# Bos taurus Aurora kinase A (AURKA) [Q2TA06]

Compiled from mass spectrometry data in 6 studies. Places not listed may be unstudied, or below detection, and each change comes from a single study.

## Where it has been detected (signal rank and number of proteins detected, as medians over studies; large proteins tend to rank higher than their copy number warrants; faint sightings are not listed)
* 8-12 cell embryo	rank 210 of 1600 (1 study)
* oocytes	rank 170 of 700 (2 studies, 160 to 180)
* 4-6 cell embryo	rank 260 of 1600 (1 study)
* embryo	rank 290 of 1700 (1 study)
* blastocyst	rank 740 of 2200 (2 studies)
* myoblasts	rank 3100 of 4800 (1 study)

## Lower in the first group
* primary bovine myoblast lines derived from skeletal muscle and expanded in culture; conventional differentiation medium vs undifferentiated myoblasts in myoblast medium: 1.5x (n=2)